**TG 44:3**

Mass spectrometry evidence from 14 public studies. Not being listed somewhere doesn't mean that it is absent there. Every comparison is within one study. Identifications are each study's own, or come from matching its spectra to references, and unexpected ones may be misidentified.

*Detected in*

* liver (Mus musculus): 3 studies
* subcutaneous adipose tissue (Homo sapiens): 1 study
* visceral adipose tissue (Homo sapiens): 1 study
* hepatocytes (Homo sapiens): 1 study
* aortic valve (Homo sapiens): 1 study
* blood plasma (Homo sapiens): 1 study
* ear skin (Mus musculus): 1 study
* blood serum (Mus musculus): 1 study
* inguinal adipose tissue (Mus musculus): 1 study
* perigonadal adipose tissue (Mus musculus): 1 study
* feces (Mus musculus): 1 study
* blood serum (Rattus norvegicus): 1 study
* heart (Rattus norvegicus): 1 study

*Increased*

* plasma of female mice with experimental autoimmune encephalomyelitis; lauric acid-rich diet vs normal chow, both with vehicle: 13-fold (n=9)
* serum of 250-day-old female mice; high fat diet vs control diet, in Chchd10 S55L mutant mice: 1.5-fold (n=6)
* visceral white adipose tissue pools from humans; obese vs lean, visceral depot: 1.9-fold (n=3)

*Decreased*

* serum of adult male and female Sprague-Dawley rats; repeated closed-head impacts vs sham, 4 h after: 3-fold (n=11)
* serum of adult mice; fasted vs fed in TgL mice after tamoxifen: 8.5-fold (n=4)
* ear skin of mice at 10 weeks of age; Spade vs wild type at 10 weeks: 4-fold (n=3)